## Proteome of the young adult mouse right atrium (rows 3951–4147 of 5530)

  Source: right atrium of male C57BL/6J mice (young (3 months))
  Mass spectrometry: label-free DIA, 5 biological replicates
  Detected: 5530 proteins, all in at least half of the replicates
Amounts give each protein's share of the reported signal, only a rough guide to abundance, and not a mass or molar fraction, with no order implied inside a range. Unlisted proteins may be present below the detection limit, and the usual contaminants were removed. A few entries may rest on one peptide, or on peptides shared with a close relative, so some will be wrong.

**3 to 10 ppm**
gene	description
Abcd4	Lysosomal cobalamin transporter ABCD4
Abhd6	Monoacylglycerol lipase ABHD6
Acbd3	Golgi resident protein GCP60
Actbl2	Beta-actin-like protein 2
Adpgk	ADP-dependent glucokinase
Afap1	Actin filament-associated protein 1
Aldh3b1	Aldehyde dehydrogenase family 3 member B1
Angptl7	Angiopoietin-related protein 7
Apbb2	Amyloid beta precursor protein binding family B member 2
Arhgap35	Rho GTPase-activating protein 35
Ash2l	Set1/Ash2 histone methyltransferase complex subunit ASH2
Atat1	Alpha-tubulin N-acetyltransferase 1
Atg9a	Autophagy-related protein 9A
Atp1a3	Sodium/potassium-transporting ATPase subunit alpha-3
Atp6ap1	V-type proton ATPase subunit S1
Aup1	Lipid droplet-regulating VLDL assembly factor AUP1
B2m	Beta-2-microglobulin
B4galt1	Beta-1,4-galactosyltransferase 1
C1qtnf9	Complement C1q and tumor necrosis factor-related protein 9
C5ar1	C5a anaphylatoxin chemotactic receptor 1
Casp3	Caspase-3
Casp9	Caspase-9
Ccdc9	Coiled-coil domain-containing protein 9
Ccn3	CCN family member 3
Cd151	CD151 antigen
Cdv3	Protein CDV3
Cep170	Centrosomal protein of 170 kDa
Cgnl1	Cingulin-like protein 1
Chmp3	Charged multivesicular body protein 3
Cog1	Conserved oligomeric Golgi complex subunit 1
Cog8	Conserved oligomeric Golgi complex subunit 8
Col9a1	Collagen alpha-1(IX) chain
Cpd	Carboxypeptidase D
Creg1	Protein CREG1
Csf1r	Macrophage colony-stimulating factor 1 receptor
Cstf3	Cleavage stimulation factor subunit 3
Ctnnal1	Alpha-catulin
Cyb5r4	Cytochrome b5 reductase 4
Daam2	Disheveled-associated activator of morphogenesis 2
Dbh	Dopamine beta-hydroxylase
Dcaf5	DDB1- and CUL4-associated factor 5
Ddx47	Probable ATP-dependent RNA helicase DDX47
Ddx56	Probable ATP-dependent RNA helicase DDX56
Dennd4b	DENN domain-containing protein 4B
Dgke	Diacylglycerol kinase epsilon
Dmpk	Myotonin-protein kinase
Dnajb5	DnaJ homolog subfamily B member 5
Dnajc5	DnaJ homolog subfamily C member 5
Dtd1	D-aminoacyl-tRNA deacylase 1
Dym	Dymeclin
Eef2k	Eukaryotic elongation factor 2 kinase
Eif2b5	Translation initiation factor eIF2B subunit epsilon
Eml3	Echinoderm microtubule-associated protein-like 3
Eogt	EGF domain-specific O-linked N-acetylglucosamine transferase
Exoc6	Exocyst complex component 6
Fam185a	Protein FAM185A
Fbn2	Fibrillin-2
Fbxo30	F-box only protein 30
Fdx1	Adrenodoxin, mitochondrial
Fkbp9	Peptidyl-prolyl cis-trans isomerase FKBP9
Fmc1	Protein FMC1 homolog
Gdap2	Ganglioside-induced differentiation-associated protein 2
Gigyf2	GRB10-interacting GYF protein 2
Gnai3	Guanine nucleotide-binding protein G(i) subunit alpha-3
Gpr108	Protein GPR108
Grk5	G protein-coupled receptor kinase 5
Gtf3c1	General transcription factor 3C polypeptide 1
Hcls1	Hematopoietic lineage cell-specific protein
Hdac5	Histone deacetylase 5
Hgsnat	Heparan-alpha-glucosaminide N-acetyltransferase
Hmbs	Porphobilinogen deaminase
Hook1	Protein Hook homolog 1
Hpf1	Histone PARylation factor 1
Hykk	Hydroxylysine kinase
Ier3ip1	Immediate early response 3-interacting protein 1
Igfbp6	Insulin-like growth factor-binding protein 6
Igsf8	Immunoglobulin superfamily member 8
Immp1l	Mitochondrial inner membrane protease subunit 1
Impact	Protein IMPACT
Inpp5b	Type II inositol 1,4,5-trisphosphate 5-phosphatase
IntS13	Integrator complex subunit 13
Ints8	Integrator complex subunit 8
Kif21a	Kinesin-like protein KIF21A
Kifap3	Kinesin-associated protein 3
Krt18	Keratin, type I cytoskeletal 18
Kti12	Protein KTI12 homolog
Ldlrap1	Low density lipoprotein receptor adapter protein 1
Lhpp	Phospholysine phosphohistidine inorganic pyrophosphate phosphatase
Lrsam1	E3 ubiquitin-protein ligase LRSAM1
Maged1	Melanoma-associated antigen D1
Man2b1	Lysosomal alpha-mannosidase
Map7	Ensconsin
Mepce	7SK snRNA methylphosphate capping enzyme
Mettl15	12S rRNA N(4)-cytidine methyltransferase METTL15
Mocs1	Molybdenum cofactor biosynthesis protein 1
Mrto4	mRNA turnover protein 4 homolog
Mtrf1	Peptide chain release factor 1, mitochondrial
Mtss1	Protein MTSS 1
Myo9b	Unconventional myosin-IXb
Myorg	Myogenesis-regulating glycosidase
Nans	N-acetylneuraminate-9-phosphate synthase
Nat2	Arylamine N-acetyltransferase 2
Ncbp3	Nuclear cap-binding protein subunit 3
Ndufb1	NADH dehydrogenase [ubiquinone] 1 beta subcomplex subunit 1
Nedd1	Protein NEDD1
Nfic	Nuclear factor 1 C-type
Nhp2	H/ACA ribonucleoprotein complex subunit 2
Nip7	60S ribosome subunit biogenesis protein NIP7 homolog
Nkx2-5	Homeobox protein Nkx-2.5
Nme6	Nucleoside diphosphate kinase 6
Nnt	NAD(P) transhydrogenase, mitochondrial
Npc1	NPC intracellular cholesterol transporter 1
Npr2	Atrial natriuretic peptide receptor 2
Nudt16l1	Tudor-interacting repair regulator protein
Nxt2/Nxt1	NTF2-related export protein 2
Ogfod3	2-oxoglutarate and iron-dependent oxygenase domain-containing protein 3
Olfml3	Olfactomedin-like protein 3
P01636	Ig kappa chain V-V region MOPC 149
Parp4	Protein mono-ADP-ribosyltransferase PARP4
Patl1	Protein PAT1 homolog 1
Paxbp1	PAX3- and PAX7-binding protein 1
Pcnt	Pericentrin
Pet117	Protein PET117 homolog, mitochondrial
Pex7	Peroxisomal targeting signal 2 receptor
Pglyrp2	N-acetylmuramoyl-L-alanine amidase
Phf2	Lysine-specific demethylase PHF2
Pitpnm2	Membrane-associated phosphatidylinositol transfer protein 2
Pkn2	Serine/threonine-protein kinase N2
Pla2g15	Lysosomal phospholipase A and acyltransferase
Plxna4	Plexin-A4
Pm20d1	N-fatty-acyl-amino acid synthase/hydrolase PM20D1
Pm20d2	Xaa-Arg dipeptidase
Polr2a	DNA-directed RNA polymerase II subunit RPB1
Ppm1l	Protein phosphatase 1L
Ppp1r21	Protein phosphatase 1 regulatory subunit 21
Ppp6r1	Serine/threonine-protein phosphatase 6 regulatory subunit 1
Prpsap1	Phosphoribosyl pyrophosphate synthase-associated protein 1
Pwp1	Periodic tryptophan protein 1 homolog
Pxk	PX domain-containing protein kinase-like protein
Q80WR5	UPF0688 protein C1orf174 homolog
Qrich1	Transcriptional regulator QRICH1
Qtrt2	Queuine tRNA-ribosyltransferase accessory subunit 2
Ranbp10	Ran-binding protein 10
Rap1gds1	Rap1 GTPase-GDP dissociation stimulator 1
Rbm22	Pre-mRNA-splicing factor RBM22
Rbx1	E3 ubiquitin-protein ligase RBX1
Rchy1	RING finger and CHY zinc finger domain-containing protein 1
Rnf31	E3 ubiquitin-protein ligase RNF31
Rrp12	RRP12-like protein
RTRAF	RNA transcription, translation and transport factor protein
Rufy2	RUN and FYVE domain-containing protein 2
Samd15	Sterile alpha motif domain-containing protein 15
Scyl1	N-terminal kinase-like protein
Seh1l	Nucleoporin SEH1
Sel1l	Protein sel-1 homolog 1
Selenos	Selenoprotein S
Slc14a1	Urea transporter 1
Slc35b2	Adenosine 3'-phospho 5'-phosphosulfate transporter 1
Slc3a2	Amino acid transporter heavy chain SLC3A2
Smim12	Small integral membrane protein 12
Smpdl3a	Cyclic GMP-AMP phosphodiesterase SMPDL3A
Srgap2	SLIT-ROBO Rho GTPase-activating protein 2
Stoml2	Stomatin-like protein 2, mitochondrial
Ston1	Stonin-1
Strbp	Spermatid perinuclear RNA-binding protein
Stx11	Syntaxin-11
Stxbp6	Syntaxin-binding protein 6
Styxl2	Serine/threonine/tyrosine-interacting-like protein 2
Sympk	Symplekin
Tgfbr3	Transforming growth factor beta receptor type 3
Thoc5	THO complex subunit 5 homolog
Tmem168	Transmembrane protein 168
Tmem245	Transmembrane protein 245
Tnfaip2	Tumor necrosis factor alpha-induced protein 2
Tram1	Translocating chain-associated membrane protein 1
Trmt1l	tRNA (guanine(27)-N(2))-dimethyltransferase
Tsen34	tRNA-splicing endonuclease subunit Sen34
Tubb4a	Tubulin beta-4A chain
Tvp23b	Golgi apparatus membrane protein TVP23 homolog B
Txndc17	Thioredoxin domain-containing protein 17
Ube2o	(E3-independent) E2 ubiquitin-conjugating enzyme UBE2O
Ubxn6	UBX domain-containing protein 6
Uchl1	Ubiquitin carboxyl-terminal hydrolase isozyme L1
Usf2	Upstream stimulatory factor 2
Usp2	Ubiquitin carboxyl-terminal hydrolase 2
Vipas39	Spermatogenesis-defective protein 39 homolog
Vma22	Vacuolar ATPase assembly protein VMA22
Vps33a	Vacuolar protein sorting-associated protein 33A
Vps33b	Vacuolar protein sorting-associated protein 33B
Wdr11	WD repeat-containing protein 11
Xpot	Exportin-T
Xrcc1	DNA repair protein XRCC1
Yif1a	Protein YIF1A
Zc3h4	Zinc finger CCCH domain-containing protein 4
Zfyve19	Abscission/NoCut checkpoint regulator
Zhx2	Zinc fingers and homeoboxes protein 2
Zyg11b	Protein zyg-11 homolog B